== LPC O-24:0 ==

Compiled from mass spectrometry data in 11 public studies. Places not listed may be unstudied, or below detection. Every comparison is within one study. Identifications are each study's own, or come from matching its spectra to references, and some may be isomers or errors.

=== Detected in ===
- blood plasma (Mus musculus) [2 studies]
- HEK293 cells (Homo sapiens) [1 study]
- subcutaneous adipose tissue (Homo sapiens) [1 study]
- visceral adipose tissue (Homo sapiens) [1 study]
- blood plasma (Homo sapiens) [1 study]
- blood (Homo sapiens) [1 study]
- HT-1080 cells (Homo sapiens) [1 study]
- heart (Mus musculus) [1 study]
- basal ganglia (Mus musculus) [1 study]
- cerebellum (Mus musculus) [1 study]
- cerebral cortex (Mus musculus) [1 study]
- hypothalamus (Mus musculus) [1 study]
- medulla (Mus musculus) [1 study]
- midbrain (Mus musculus) [1 study]
- olfactory bulb (Mus musculus) [1 study]
- pons (Mus musculus) [1 study]
- thalamus (Mus musculus) [1 study]
- liver (Mus musculus) [1 study]

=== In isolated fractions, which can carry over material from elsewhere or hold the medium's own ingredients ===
- kidney cortex, mitochondria (Rattus norvegicus) [1 study]

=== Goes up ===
- colorectal cancer vs healthy controls, in human feces: 3x (n=30)